# CRP1 – Pentatricopeptide repeat-containing protein At5g42310, chloroplastic, Arabidopsis thaliana

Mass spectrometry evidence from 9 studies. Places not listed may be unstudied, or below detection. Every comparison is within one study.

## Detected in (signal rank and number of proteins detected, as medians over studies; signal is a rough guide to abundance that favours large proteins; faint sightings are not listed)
- whole plant [no. 3200 of 8500 (2 studies, 3000 to 3500)]
- seedling [no. 3200 of 6100 (5 studies, 1000 to 3400)]

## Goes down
- nitrogen starvation vs control with nitrogen, in atg5 knockout, in Arabidopsis thaliana plants: quantified only in atg5 control (n=4)
- nitrogen starvation vs control with nitrogen, in atg7 knockout, in Arabidopsis thaliana plants: quantified only in atg7 control (n=4)
- nitrogen starvation vs control with nitrogen, in atg8 nine-gene mutant, in Arabidopsis thaliana plants: quantified only in atg8 control (n=4)

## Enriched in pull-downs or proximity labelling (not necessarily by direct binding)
- UV crosslinked vs non-crosslinked oligo(dT) capture, in oligo(dT) RNA interactome capture pull-downs from leaves of mature Arabidopsis thaliana Col-0 plants: 2.8x (n=4)
- AtGRP7 RNA-bait pull-down vs empty beads, in pull-downs with beads from nucleoplasmic protein extract of Arabidopsis thaliana: 3x (n=4)